== Mus musculus Fam110c, Protein FAM110C [Q8VE94] ==

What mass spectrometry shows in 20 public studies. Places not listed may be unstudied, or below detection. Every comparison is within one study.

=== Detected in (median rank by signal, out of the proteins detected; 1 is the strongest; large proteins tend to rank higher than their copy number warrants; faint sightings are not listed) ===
pancreas | no. 1500 of 7900 (1 study)
intestinal crypts | no. 1300 of 4100 (1 study)
lung adenocarcinoma cells | no. 2300 of 5500 (1 study)
lung fibroblasts | no. 2600 of 7100 (1 study)
visceral adipose tissue | no. 4100 of 8700 (1 study)
small cell lung cancer cells | no. 3700 of 5700 (1 study)
LLC cells | no. 3600 of 5500 (1 study)
subcutaneous adipose tissue | no. 4600 of 8700 (1 study)
colon epithelial cells | no. 4200 of 6800 (1 study)
stomach | no. 4600 of 7700 (1 study)
colon epithelium (Mus musculus with Citrobacter rodentium) | no. 4400 of 6300 (1 study)

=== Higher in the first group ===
mouse EPP2 pancreatic cancer cells with doxycycline-induced Cas9 | Elp3 knockout vs control, both DMSO | 2.3× (n=5)
mouse EPP2 pancreatic cancer cells with doxycycline-induced Cas9 | Ctu1 knockout vs control, both with 50 nM rapamycin | 2.4× (n=5)
mouse EPP2 pancreatic cancer cells with doxycycline-induced Cas9 | Elp3 knockout vs control, both with 50 nM rapamycin | 2.9× (n=5)
mouse EPP2 pancreatic cancer cells with doxycycline-induced Cas9 | 50 nM rapamycin (40 h) vs DMSO in Ctu1 knockout cells | 1.6× (n=5)
quiescent primary lung fibroblasts from mice, grown to confluence in culture | 450 mOsm/l medium vs 350 mOsm/l control, both at 37 °C | 1.6× (n=2)
cultured primary mouse mast cells | IL-4 vs untreated | 1.6× (n=4)
cultured primary mouse mast cells | IgE and IL-4 vs untreated | 1.9× (n=4)
mouse NIH-3T3 fibroblasts | valinomycin vs vehicle | quantified only in Valinomycin (n=3)

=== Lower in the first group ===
mouse C3H10T1/2 cells | Acly shRNA knockdown vs control | 2.2× (n=3)
EpCAM+ colonic epithelial cells sorted from distal colon of C57BL/6 mice | wild-type C. rodentium-attached cells (6 dpi) vs uninfected | 2.2× (n=3)
EpCAM+ colonic epithelial cells sorted from distal colon of C57BL/6 mice | CRM12 C. rodentium-attached cells (6 dpi) vs uninfected | 1.9× (n=3)
mouse NIH-3T3 fibroblasts | valinomycin with oleic acid vs valinomycin alone | 3.2× (n=3)

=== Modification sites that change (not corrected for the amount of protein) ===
S278 phosphorylation (Q8VE94): 3T3-L1 adipocytes differentiated in culture from fibroblasts | BCNU and auranofin (2 h) vs untreated, both stimulated with insulin | 3.4× higher (n=4)
S278 phosphorylation (Q8VE94): mouse 3T3-L1 adipocytes differentiated in culture | insulin (100 nM, 10 min) vs no insulin, in control cells | quantified only in control insulin (n=6)
S278 phosphorylation (Q8VE94): mouse 3T3-L1 adipocytes differentiated in culture | insulin (100 nM, 10 min) vs no insulin, in MPQ-treated cells | quantified only in MPQ insulin (n=4)
S278 phosphorylation (Q8VE94): mouse 3T3-L1 adipocytes differentiated in culture | dexamethasone vs untreated, both insulin-stimulated | 2.2× higher (n=4)
S311 phosphorylation (Q8VE94): mouse 3T3-L1 adipocytes differentiated in culture | chronic insulin vs untreated, both insulin-stimulated | 2.6× higher (n=4)
S311 phosphorylation (Q8VE94): mouse 3T3-L1 adipocytes differentiated in culture | dexamethasone vs untreated, both insulin-stimulated | 2.5× higher (n=4)
S311 phosphorylation (Q8VE94): mouse 3T3-L1 adipocytes differentiated in culture | TNF vs untreated, both insulin-stimulated | 2× higher (n=4)
S311 phosphorylation (Q8VE94): mouse 3T3-L1 adipocytes differentiated in culture | chronic insulin vs untreated, both unstimulated | 2.3× higher (n=4); this study has 2 more such comparisons
S347 and/or T354 phosphorylation (Q8VE94): quiescent primary lung fibroblasts from mice, grown to confluence in culture | 450 mOsm/l medium vs 350 mOsm/l control, both at 37 °C | 1.6× higher (n=2)
S350 phosphorylation (Q8VE94): mouse 3T3-L1 adipocytes differentiated in culture | dexamethasone vs untreated, both unstimulated | 1.8× higher (n=4)
S350 phosphorylation (Q8VE94): mouse NIH3T3 cell clones stably expressing human Erk1 | day 3 vs day 1 after plating, wild-type Erk1 | 2.2× lower (n=3)
S350 phosphorylation (Q8VE94): mouse NIH3T3 cell clones stably expressing human Erk1 | day 3 vs day 1 after plating, Erk1 R84H | 2.4× lower (n=3)
S350 phosphorylation (Q8VE94): mouse NMuMG mammary epithelial cells stably expressing the indicated construct | full-length Fgfr2 overexpression vs GFP | quantified only in Fgfr2-FL (n=4)
S350 phosphorylation (Q8VE94): mouse NMuMG mammary epithelial cells stably expressing the indicated construct | Fgfr2 lacking exon 18 overexpression vs GFP | quantified only in Fgfr2-dE18 (n=4)
S350 phosphorylation (Q8VE94): mouse NMuMG mammary epithelial cells stably expressing the indicated construct | Fgfr2 lacking exon 18 vs full-length Fgfr2 | 3.8× higher (n=4)
S350 phosphorylation (Q8VE94): mouse NMuMG mammary epithelial cells stably expressing the indicated construct | Fgfr2 lacking exon 18 fused to Bicc1 vs full-length Fgfr2 fused to Bicc1 | 1.7× higher (n=3)